# Amuc_1219 (Uncharacterized protein), Akkermansia muciniphila

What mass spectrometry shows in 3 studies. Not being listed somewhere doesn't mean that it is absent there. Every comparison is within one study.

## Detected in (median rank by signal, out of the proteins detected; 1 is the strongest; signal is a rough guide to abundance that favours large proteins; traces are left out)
* cultured cells  no. 440 of 950 (2 studies, 210 to 660)

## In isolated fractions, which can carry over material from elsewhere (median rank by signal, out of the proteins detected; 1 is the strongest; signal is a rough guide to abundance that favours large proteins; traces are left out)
* cultured cells, extracellular vesicles  no. 190 of 1200 (1 study)

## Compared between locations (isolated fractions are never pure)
* secreted fractions of Akkermansia muciniphila culture medium; extracellular vesicles vs EV-free supernatant: 6.2-fold higher (n=3)